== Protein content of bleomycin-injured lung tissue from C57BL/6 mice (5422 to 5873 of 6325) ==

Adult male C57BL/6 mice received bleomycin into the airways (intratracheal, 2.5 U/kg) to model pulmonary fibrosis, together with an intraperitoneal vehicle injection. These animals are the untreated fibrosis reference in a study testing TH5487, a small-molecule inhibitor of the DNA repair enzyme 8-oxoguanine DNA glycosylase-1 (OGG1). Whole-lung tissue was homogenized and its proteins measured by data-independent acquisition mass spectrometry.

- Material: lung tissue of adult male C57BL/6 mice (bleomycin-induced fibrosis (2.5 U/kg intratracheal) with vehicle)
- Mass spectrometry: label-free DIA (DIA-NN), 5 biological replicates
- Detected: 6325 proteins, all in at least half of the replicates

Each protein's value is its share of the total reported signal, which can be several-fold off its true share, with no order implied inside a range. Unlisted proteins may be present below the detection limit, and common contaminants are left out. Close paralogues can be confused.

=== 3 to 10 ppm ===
- A2m, Alpha-2-macroglobulin-P
- Aatf, Protein AATF
- Abca17/Abca3, ATP-binding cassette sub-family A member 17
- Abcb6, ATP-binding cassette sub-family B member 6
- Abcc5, ATP-binding cassette sub-family C member 5
- Abi3, ABI gene family member 3
- Ablim3, Actin-binding LIM protein 3
- Ackr3, Atypical chemokine receptor 3
- Actr8, Actin-related protein 8
- Adck5, Uncharacterized aarF domain-containing protein kinase 5
- Adnp, Activity-dependent neuroprotector homeobox protein
- Afap1, Actin filament-associated protein 1
- AI182371, Expressed sequence AI182371
- Akap11, A kinase anchor protein 11
- Aldh1a3, Retinaldehyde dehydrogenase 3
- Amfr, E3 ubiquitin-protein ligase AMFR
- Amotl2, Angiomotin-like protein 2
- Amy2a5, Pancreatic alpha-amylase 2a5
- Anapc7, Anaphase-promoting complex subunit 7
- Angel2, Protein angel homolog 2
- Angpt2, Angiopoietin-2
- Ankib1, Ankyrin repeat and IBR domain-containing protein 1
- Ano1, Anoctamin-1
- Ap3b2/Ap3b1, AP-3 complex subunit beta-2
- Ap5z1, AP-5 complex subunit zeta-1
- Apobec3, DNA dC->dU-editing enzyme APOBEC-3
- Arf2, ADP-ribosylation factor 2
- Arfgef3, Brefeldin A-inhibited guanine nucleotide-exchange protein 3
- Arhgef10, Rho guanine nucleotide exchange factor 10
- Arhgef10l, Rho guanine nucleotide exchange factor 10-like protein
- Arhgef28, Rho guanine nucleotide exchange factor 28
- Ark2n, Protein ARK2N
- Arl6, ADP-ribosylation factor-like protein 6
- Arl6ip4, ADP-ribosylation factor-like protein 6-interacting protein 4
- Arnt, Aryl hydrocarbon receptor nuclear translocator
- Asb6, Ankyrin repeat and SOCS box protein 6
- Ash2l, Set1/Ash2 histone methyltransferase complex subunit ASH2
- Atf2, Cyclic AMP-dependent transcription factor ATF-2
- Atg2b, Autophagy-related protein 2 homolog B
- Atp6ap2, Renin receptor
- Atp6v0a2, V-type proton ATPase 116 kDa subunit a 2
- Atp7b, Copper-transporting ATPase 2
- Atrn, Attractin
- Azi2, 5-azacytidine-induced protein 2
- Bbip1, BBSome interacting protein 1
- Bckdhb, 2-oxoisovalerate dehydrogenase subunit beta, mitochondrial
- Bcl7c, B-cell CLL/lymphoma 7 protein family member C
- Bcl9l, B-cell CLL/lymphoma 9-like protein
- Bcr, Breakpoint cluster region protein
- Bdh1, D-beta-hydroxybutyrate dehydrogenase, mitochondrial
- Borcs5, BLOC-1-related complex subunit 5
- Brat1, Integrator complex assembly factor BRAT1
- Brd3, Bromodomain-containing protein 3
- Brd9, Bromodomain-containing protein 9
- Brix1, Ribosome biogenesis protein BRX1 homolog
- Btk, Tyrosine-protein kinase BTK
- Btrc/Fbxw11, F-box/WD repeat-containing protein 1A
- C1rb/C1ra, Complement C1r-B subcomponent
- C1s1, Complement C1s-1 subcomponent
- C2, Complement C2
- C2cd2, C2 domain-containing protein 2
- Carm1, Histone-arginine methyltransferase CARM1
- Ccdc170, Coiled-coil domain containing 170
- Ccdc186, Coiled-coil domain-containing protein 186
- Ccdc40, Coiled-coil domain-containing protein 40
- Ccdc88a, Girdin
- Ccm2, Cerebral cavernous malformations protein 2 homolog
- Ccnk, Cyclin-K
- Ccnt1, Cyclin-T1
- Cd2bp2, CD2 antigen cytoplasmic tail-binding protein 2
- Cdk13, Cyclin-dependent kinase 13
- Cdr2l, Cerebellar degeneration-related protein 2-like
- Ceacam1/Ceacam2, Cell adhesion molecule CEACAM1
- Ces2e, Pyrethroid hydrolase Ces2e
- Cetn2, Centrin-2
- Cfap410, Cilia- and flagella-associated protein 410
- Chchd10, Coiled-coil-helix-coiled-coil-helix domain containing 10
- Chil4, Chitinase-like protein 4
- Chuk, Inhibitor of nuclear factor kappa-B kinase subunit alpha
- Cic, Protein capicua homolog
- Cisd3, CDGSH iron-sulfur domain-containing protein 3, mitochondrial
- Clec16a, Protein CLEC16A
- Clec1a, C-type lectin domain family 1 member A
- Cnot10, CCR4-NOT transcription complex subunit 10
- Commd10, COMM domain-containing protein 10
- Commd6, COMM domain-containing protein 6
- Coprs, Coordinator of PRMT5 and differentiation stimulator
- Coq3, Ubiquinone biosynthesis O-methyltransferase, mitochondrial
- Cox20, Cytochrome c oxidase assembly protein COX20, mitochondrial
- Cox4i2, Cytochrome c oxidase subunit 4 isoform 2, mitochondrial
- Cpne2, Copine-2
- Cpne8, Copine-8
- Crebbp, Histone lysine acetyltransferase CREBBP
- Crtc2, CREB-regulated transcription coactivator 2
- Csf1r, Macrophage colony-stimulating factor 1 receptor
- Csgalnact2, Chondroitin sulfate N-acetylgalactosaminyltransferase 2
- Ctdspl, CTD small phosphatase-like protein
- Ctif, CBP80/20-dependent translation initiation factor
- Cuedc1, CUE domain-containing protein 1
- Custos, Protein CUSTOS
- Cwc22, Pre-mRNA-splicing factor CWC22 homolog
- Cx3cl1, Fractalkine
- Cyld, Ubiquitin carboxyl-terminal hydrolase CYLD
- Cyp7b1, Cytochrome P450 7B1
- D3Ertd751e, UPF0462 protein C4orf33 homolog
- Dcaf11, DDB1- and CUL4-associated factor 11
- Dctpp1, dCTP pyrophosphatase 1
- Ddx20, Probable ATP-dependent RNA helicase DDX20
- Ddx24, ATP-dependent RNA helicase DDX24
- Ddx56, Probable ATP-dependent RNA helicase DDX56
- Dennd5b, DENN domain-containing protein 5B
- Dffa, DNA fragmentation factor subunit alpha
- Dgkd, Diacylglycerol kinase delta
- Dgkq, Diacylglycerol kinase theta
- Dhcr7, 7-dehydrocholesterol reductase
- Dhx38, Pre-mRNA-splicing factor ATP-dependent RNA helicase PRP16
- Dicer1, Endoribonuclease Dicer
- Dipk2a, Divergent protein kinase domain 2A
- Dkk3, Dickkopf-related protein 3
- Dlc1, Rho GTPase-activating protein 7
- Dmxl2, DmX-like protein 2
- Dnaaf9, Dynein axonemal assembly factor 9
- Dnah8, Dynein axonemal heavy chain 8
- Dnajb5, DnaJ homolog subfamily B member 5
- Dnali1, Axonemal dynein light intermediate polypeptide 1
- Dnmbp, Dynamin-binding protein
- Dnmt3a, DNA (cytosine-5)-methyltransferase 3A
- Dpy19l1, Protein C-mannosyl-transferase DPY19L1
- Dvl2, Segment polarity protein dishevelled homolog DVL-2
- Ear6, Ear6 protein
- Ecscr, Endothelial cell-specific chemotaxis regulator
- Eepd1, Endonuclease/exonuclease/phosphatase family domain-containing protein 1
- Efhc1, EF-hand domain-containing protein 1
- Ehbp1, EH domain-binding protein 1
- Ehmt1, Histone-lysine N-methyltransferase EHMT1
- Elp3, Elongator complex protein 3
- Ephb3, Ephrin type-B receptor 3
- Epx, Eosinophil peroxidase
- Erf, ETS domain-containing transcription factor ERF
- Esrp2, Epithelial splicing regulatory protein 2
- Exoc6, Exocyst complex component 6
- Exosc1, Exosome complex component CSL4
- Faah, Fatty-acid amide hydrolase 1
- Fam117a, Protein FAM117A
- Fam20b, Glycosaminoglycan xylosylkinase
- Fam210b, Protein FAM210B, mitochondrial
- Fbxw2, F-box/WD repeat-containing protein 2
- Fchsd2, F-BAR and double SH3 domains protein 2
- Fggy, FGGY carbohydrate kinase domain-containing protein
- Fitm2, Acyl-coenzyme A diphosphatase FITM2
- Fry, Protein furry homolog
- Fxyd5, FXYD domain-containing ion transport regulator 5
- Gabpb2, GA-binding protein subunit beta-2
- Galnt7, N-acetylgalactosaminyltransferase 7
- Garre1, Granule associated Rac and RHOG effector 1
- Gas1, Growth arrest-specific protein 1
- Gba2, Non-lysosomal glucosylceramidase
- Gipc3, PDZ domain-containing protein GIPC3
- Gna14, Guanine nucleotide-binding protein subunit alpha-14
- Gnl2, Nucleolar GTP-binding protein 2
- Gp1bb, Platelet glycoprotein Ib beta chain
- Gpcpd1, Glycerophosphocholine phosphodiesterase GPCPD1
- Gprin3, G protein-regulated inducer of neurite outgrowth 3
- Gtf2e1, General transcription factor IIE subunit 1
- Gxylt1, Glucoside xylosyltransferase 1
- H2-Ab1, H-2 class II histocompatibility antigen, A-D beta chain
- H2-Q7/H2-Q9, H-2 class I histocompatibility antigen, Q7 alpha chain
- Hat1, Histone acetyltransferase type B catalytic subunit
- Heph, Hephaestin
- Herc1, HECT-type E3 ubiquitin transferase
- Herc2, E3 ubiquitin-protein ligase HERC2
- Hfe, Hereditary hemochromatosis protein homolog
- Hid1, Protein HID1
- Hipk3, Homeodomain-interacting protein kinase 3
- Hmgcr, 3-hydroxy-3-methylglutaryl-coenzyme A reductase
- Hnrnph3, Heterogeneous nuclear ribonucleoprotein H3
- Hoxa5, Homeobox protein Hox-A5
- Hrc, Histidine rich calcium binding protein
- Hscb, Iron-sulfur cluster co-chaperone protein HscB
- Hspb8, Heat shock protein beta-8
- Hycc2, Hyccin 2
- Iba57, Iron-sulfur cluster assembly factor IBA57, mitochondrial
- Ift20, Intraflagellar transport protein 20 homolog
- Igfals, Insulin-like growth factor-binding protein complex acid labile subunit
- Ighv5-16, Immunoglobulin heavy variable 5-16
- Igkv1-135, Immunoglobulin kappa variable 1-135
- Ikbkg, NF-kappa-B essential modulator
- Ints2, Integrator complex subunit 2
- Ip6k1, Inositol hexakisphosphate kinase 1
- Isg20, Interferon-stimulated gene 20 kDa protein
- Itch, E3 ubiquitin-protein ligase Itchy
- Itpk1, Inositol-tetrakisphosphate 1-kinase
- Jam2, Junctional adhesion molecule B
- Jmjd7, Bifunctional peptidase and (3S)-lysyl hydroxylase Jmjd7
- Jmy, Junction-mediating and -regulatory protein
- Kank1, KN motif and ankyrin repeat domains 1
- Kel, Kell blood group glycoprotein homolog
- Kiaa2013, Uncharacterized protein KIAA2013
- Kif2a, Kinesin-like protein KIF2A
- Kif3b, Kinesin-like protein KIF3B
- Kin, DNA/RNA-binding protein KIN17
- Kirrel1, Kin of IRRE-like protein 1
- Kmt2d, Histone-lysine N-methyltransferase 2D
- Ldlrad1, Low density lipoprotein receptor class A domain containing 1
- Letmd1, LETM1 domain-containing protein 1
- Lmbrd2, G-protein coupled receptor-associated protein LMBRD2
- Lpin1, Phosphatidate phosphatase LPIN1
- Lrrc8d, Volume-regulated anion channel subunit LRRC8D
- Lrsam1, E3 ubiquitin-protein ligase LRSAM1
- Ltbp3, Latent-transforming growth factor beta-binding protein 3
- Lyrm7, Complex III assembly factor LYRM7
- Malt1, Mucosa-associated lymphoid tissue lymphoma translocation protein 1 homolog
- Man1a2, Mannosyl-oligosaccharide 1,2-alpha-mannosidase IB
- Man2a2, Alpha-mannosidase 2x
- Map2k5, Dual specificity mitogen-activated protein kinase kinase 5
- Map3k6, Mitogen-activated protein kinase kinase kinase 6
- Map3k7, Mitogen-activated protein kinase kinase kinase 7
- Map7, Ensconsin
- Mapk11, Mitogen-activated protein kinase 11
- Mars2, Methionine--tRNA ligase, mitochondrial
- Masp2, Mannan-binding lectin serine protease 2
- Mbl1, Mannose-binding protein A
- Mcrip1, Mapk-regulated corepressor-interacting protein 1
- Mdc1, Mediator of DNA damage checkpoint protein 1
- Med23, Mediator of RNA polymerase II transcription subunit 23
- Med25, Mediator of RNA polymerase II transcription subunit 25
- Med27, Mediator of RNA polymerase II transcription subunit 27
- Mef2d, Myocyte-specific enhancer factor 2D
- Mettl27, Methyltransferase like 27
- Mfsd5, Molybdate-anion transporter
- Mgat5, Alpha-1,6-mannosylglycoprotein 6-beta-N-acetylglucosaminyltransferase A
- MGI:1913617, Uncharacterized protein C19orf47 homolog
- MGI:1913671, UPF0690 protein C1orf52 homolog
- MGI:2444899, Uncharacterized protein KIAA0930 homolog
- Mgmt, Methylated-DNA--protein-cysteine methyltransferase
- Mical3, [F-actin]-monooxygenase MICAL3
- Minpp1, Multiple inositol polyphosphate phosphatase 1
- Mlf1, Myeloid leukemia factor 1
- Mlxip, MLX-interacting protein
- Mmaa, Methylmalonic aciduria type A homolog, mitochondrial
- Mocos, Molybdenum cofactor sulfurase
- Mrpl15, Large ribosomal subunit protein uL15m
- Mrpl19, Large ribosomal subunit protein bL19m
- Mrpl2, Large ribosomal subunit protein uL2m
- Mrpl41, Large ribosomal subunit protein mL41
- Mrpl49, Large ribosomal subunit protein mL49
- Mrps10, Small ribosomal subunit protein uS10m
- Msrb2, Methionine-R-sulfoxide reductase B2, mitochondrial
- Mtcl1, Microtubule cross-linking factor 1
- Mthfr, Methylenetetrahydrofolate reductase (NADPH)
- Mtres1, Mitochondrial transcription rescue factor 1
- Mttp, Microsomal triglyceride transfer protein large subunit
- Muc4, Mucin-4
- Muc5b, Mucin-2
- Myd88, Myeloid differentiation primary response protein MyD88
- Myo5a, Unconventional myosin-Va
- Myrip, Rab effector MyRIP
- Naa16, N-alpha-acetyltransferase 16, NatA auxiliary subunit
- Naip2, Baculoviral IAP repeat-containing protein 1b
- Nanp, N-acylneuraminate-9-phosphatase
- Nbea, Neurobeachin
- Ncapd2, Condensin complex subunit 1
- Ncaph, Condensin complex subunit 2
- Nckap5, NCK-associated protein 5
- Ncoa2, Nuclear receptor coactivator 2
- Ncor1, Nuclear receptor corepressor 1
- Ndnf, Protein NDNF
- Ndst1, Bifunctional heparan sulfate N-deacetylase/N-sulfotransferase 1
- Nedd1, Protein NEDD1
- Nek1, Serine/threonine-protein kinase Nek1
- Nfatc2, Nuclear factor of activated T-cells, cytoplasmic 2
- Nfkbie, NF-kappa-B inhibitor epsilon
- Nifk, MKI67 FHA domain-interacting nucleolar phosphoprotein
- Nle1, Notchless protein homolog 1
- Nme5, Nucleoside diphosphate kinase homolog 5
- Nme7, Nucleoside diphosphate kinase homolog 7
- Nos1ap, Carboxyl-terminal PDZ ligand of neuronal nitric oxide synthase protein
- Nos3, Nitric oxide synthase 3
- Notch3, Neurogenic locus notch homolog protein 3
- Nsmaf, Protein FAN
- Nsrp1, Nuclear speckle splicing regulatory protein 1
- Nudt7, Peroxisomal coenzyme A diphosphatase NUDT7
- Nup37, Nucleoporin Nup37
- Nvl, Nuclear valosin-containing protein-like
- Odad2, Outer dynein arm-docking complex subunit 2
- Otulin, Ubiquitin thioesterase otulin
- P33monox, Putative monooxygenase p33MONOX
- P3h4, Endoplasmic reticulum protein SC65
- Paxbp1, PAX3- and PAX7-binding protein 1
- Pcmtd1, Protein-L-isoaspartate O-methyltransferase domain-containing protein 1
- Pdcd11, Protein RRP5 homolog
- Pdcl, Phosducin-like protein
- Pde8a, High affinity cAMP-specific and IBMX-insensitive 3',5'-cyclic phosphodiesterase 8A
- Pdrg1, p53 and DNA damage-regulated protein 1
- Pef1, Peflin
- Phf24, PHD finger protein 24
- Phka1, Phosphorylase b kinase regulatory subunit alpha, skeletal muscle isoform
- Phospho1, Phosphoethanolamine/phosphocholine phosphatase
- Phyh, Phytanoyl-CoA dioxygenase, peroxisomal
- Pigg, Phosphatidylinositol glycan anchor biosynthesis, class G
- Pikfyve, 1-phosphatidylinositol 3-phosphate 5-kinase
- Pip5k1c, Phosphatidylinositol 4-phosphate 5-kinase type-1 gamma
- Pkia, cAMP-dependent protein kinase inhibitor alpha
- Pla2r1, Secretory phospholipase A2 receptor
- Plaat3, Phospholipase A and acyltransferase 3
- Plekha1, Pleckstrin homology domain-containing family A member 1
- Plekha5, Pleckstrin homology domain containing, family A member 5
- Plekha6, Pleckstrin homology domain-containing family A member 6
- Plekhg5, Pleckstrin homology domain-containing family G member 5
- Plekhm2, Pleckstrin homology domain-containing family M member 2
- Plpp6, Polyisoprenoid diphosphate/phosphate phosphohydrolase PLPP6
- Plxna4, Plexin-A4
- Plxnc1, Plexin-C1
- Pold1, DNA polymerase delta catalytic subunit
- Polr1a, DNA-directed RNA polymerase I subunit RPA1
- Ppp1r9a, Neurabin-1
- Prex1, Phosphatidylinositol 3,4,5-trisphosphate-dependent Rac exchanger 1 protein
- Prkd1/Prkd2/Prkd3, Serine/threonine-protein kinase D1
- Prmt3, Protein arginine N-methyltransferase 3
- Prmt6, Protein arginine N-methyltransferase 6
- Prpf39, Pre-mRNA-processing factor 39
- Prune2, Protein prune homolog 2
- Prxl2b, Prostamide/prostaglandin F synthase
- Pten, Phosphatidylinositol 3,4,5-trisphosphate 3-phosphatase and dual-specificity protein phosphatase PTEN
- Ptp4a1, Protein tyrosine phosphatase type IVA 1
- Ptpmt1, Phosphatidylglycerophosphatase and protein-tyrosine phosphatase 1
- Pum3, Pumilio homolog 3
- R3hdm1, R3H domain containing 1
- Rabgap1l, Rab GTPase-activating protein 1-like
- Radil, Ras-associating and dilute domain-containing protein
- Raf1, RAF proto-oncogene serine/threonine-protein kinase
- Rapgef1, CRK SH3-binding GNRP
- Rars2, Probable arginine--tRNA ligase, mitochondrial
- Rb1cc1, RB1-inducible coiled-coil protein 1
- Rbbp6, E3 ubiquitin-protein ligase RBBP6
- Rbm28, RNA-binding protein 28
- Rbm43, RNA-binding protein 43
- Rbmx, RNA-binding motif protein, X chromosome
- Rchy1, RING finger and CHY zinc finger domain-containing protein 1
- Rem1, GTP-binding protein REM 1
- Resf1, Retroelement silencing factor 1
- Rgs12, Regulator of G-protein signaling 12
- Ric1, Guanine nucleotide exchange factor subunit RIC1
- Rictor, Rapamycin-insensitive companion of mTOR
- Rlim, E3 ubiquitin-protein ligase RLIM
- Rmc1, Regulator of MON1-CCZ1 complex
- Rnf113a2, Ring finger protein 113A2
- Rngtt, mRNA-capping enzyme
- Ror1, Inactive tyrosine-protein kinase transmembrane receptor ROR1
- Rrad, GTP-binding protein RAD
- Rraga, Ras-related GTP-binding protein A
- Rrm2b, Ribonucleoside-diphosphate reductase subunit M2 B
- Rtf2, Replication termination factor 2
- Saa4, Serum amyloid A-4 protein
- Sacs, Sacsin
- Sap30bp, SAP30-binding protein
- Saraf, Store-operated calcium entry-associated regulatory factor
- Scarf1, Scavenger receptor class F member 1
- Scnn1a, Epithelial sodium channel subunit alpha
- Scnn1b, Epithelial sodium channel subunit beta
- Sdhaf2, Succinate dehydrogenase assembly factor 2, mitochondrial
- Sec11c, Signal peptidase complex catalytic subunit SEC11C
- Sec14l1, SEC14-like protein 1
- Senp7, Sentrin-specific protease 7
- Serpine2, Glia-derived nexin
- Setd1a, Histone-lysine N-methyltransferase SETD1A
- Sfswap, Splicing factor, suppressor of white-apricot homolog
- Sh3bp2, SH3 domain-binding protein 2
- Sh3bp4, SH3 domain-binding protein 4
- Sh3bp5l, SH3 domain-binding protein 5-like
- Shroom4, Protein Shroom4
- Sigirr, Single Ig IL-1-related receptor
- Sipa1l2, Signal-induced proliferation-associated 1-like protein 2
- Sirt1, NAD-dependent protein deacetylase sirtuin-1
- Skap2, Src kinase-associated phosphoprotein 2
- Slc22a23, Solute carrier family 22 member 23
- Slc25a35, Solute carrier family 25 member 35
- Slc30a7, Zinc transporter 7
- Smpd1, Sphingomyelin phosphodiesterase
- Smpd4, Sphingomyelin phosphodiesterase 4
- Sos1, Son of sevenless homolog 1
- Spats2l, SPATS2-like protein
- Spin1, Spindlin-1
- St14, Suppressor of tumorigenicity 14 protein homolog
- St3gal6, Type 2 lactosamine alpha-2,3-sialyltransferase
- Stx18, Syntaxin-18
- Sumo1, Small ubiquitin-related modifier 1
- Svep1, Sushi, von Willebrand factor type A, EGF and pentraxin domain-containing protein 1
- Syf2, Pre-mRNA-splicing factor SYF2
- Syn2, Synapsin-2
- Tarbp2, RISC-loading complex subunit TARBP2
- Tbl1x, F-box-like/WD repeat-containing protein TBL1X
- Tcp11l1, T-complex protein 11-like protein 1
- Tdp2, Tyrosyl-DNA phosphodiesterase 2
- Tdrp, Testis development-related protein
- Tgfbr1, TGF-beta receptor type-1
- Tgfbr3, Transforming growth factor beta receptor type 3
- Thada, tRNA (32-2'-O)-methyltransferase regulator THADA
- Thoc5, THO complex subunit 5 homolog
- Timmdc1, Complex I assembly factor TIMMDC1, mitochondrial
- Tjap1, Tight junction-associated protein 1
- Tjp3, Tight junction protein ZO-3
- Tmed8, Protein TMED8
- Tmem163, Transmembrane protein 163
- Tmem168, Transmembrane protein 168
- Tmem181a, Transmembrane protein 181A
- Tmem260, Protein O-mannosyl-transferase TMEM260
- Tmlhe, Trimethyllysine dioxygenase, mitochondrial
- Tmub1, Transmembrane and ubiquitin-like domain-containing protein 1
- Tnfaip2, Tumor necrosis factor alpha-induced protein 2
- Tnfsf10, Tumor necrosis factor ligand superfamily member 10
- Tnik, Traf2 and NCK-interacting protein kinase
- Tnip1, TNFAIP3-interacting protein 1
- Tnrc6b, Trinucleotide repeat-containing gene 6B protein
- Top1, DNA topoisomerase 1
- Top2b, DNA topoisomerase 2-beta
- Tpmt, Thiopurine S-methyltransferase
- Traf2, TNF receptor-associated factor 2
- Traf3, TNF receptor-associated factor 3
- Traf3ip1, TRAF3-interacting protein 1
- Trafd1, TRAF-type zinc finger domain-containing protein 1
- Trarg1, Trafficking regulator of GLUT4 1
- Trim32, E3 ubiquitin-protein ligase TRIM32
- Trir, Telomerase RNA component interacting RNase
- Trmt1, tRNA (guanine(26)-N(2))-dimethyltransferase
- Tsen54, tRNA-splicing endonuclease subunit Sen54
- Ttc9c, Tetratricopeptide repeat protein 9C
- Ttyh3, Protein tweety homolog 3
- Tut1, Speckle targeted PIP5K1A-regulated poly(A) polymerase
- Txnip, Thioredoxin-interacting protein
- Ube2e2, Ubiquitin-conjugating enzyme E2 E2
- Ube2q1, Ubiquitin-conjugating enzyme E2 Q1
- Upf3b, UPF3 regulator of nonsense transcripts homolog B (yeast)
- Upk3b, Uroplakin-3b
- Uqcc1, Ubiquinol-cytochrome c reductase complex assembly factor 1
- Ushbp1, Harmonin-binding protein USHBP1
- Utp14a, U3 small nucleolar RNA-associated protein 14 homolog A
- Uxs1, UDP-glucuronic acid decarboxylase 1
- Vasn, Vasorin
- Wdr43, WD repeat-containing protein 43
- Wdr73, Integrator complex assembly factor WDR73
- Wdtc1, WD and tetratricopeptide repeats protein 1
- Wwp1, NEDD4-like E3 ubiquitin-protein ligase WWP1
- Wwtr1, WW domain-containing transcription regulator protein 1
- Xab2, Pre-mRNA-splicing factor SYF1
- Xiap, E3 ubiquitin-protein ligase XIAP
- Yrdc, Threonylcarbamoyl-AMP synthase
- Ythdc2, 3'-5' RNA helicase YTHDC2
- Yy1, Transcriptional repressor protein YY1
- Zbtb7a, Zinc finger and BTB domain-containing protein 7A
- Znf512, Zinc finger protein 512
- Znf598, E3 ubiquitin-protein ligase ZNF598